XP_003130289.1 (mitochondrial-processing peptidase subunit beta), Sus scrofa

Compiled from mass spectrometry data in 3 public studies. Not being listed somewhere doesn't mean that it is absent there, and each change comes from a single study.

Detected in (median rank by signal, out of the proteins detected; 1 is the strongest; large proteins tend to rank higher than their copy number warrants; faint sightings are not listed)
• skeletal muscle (thigh) [#980 of 1700 (1 study)]
• heart [#990 of 1700 (1 study)]
• muscle satellite cells [#1300 of 2700 (1 study)]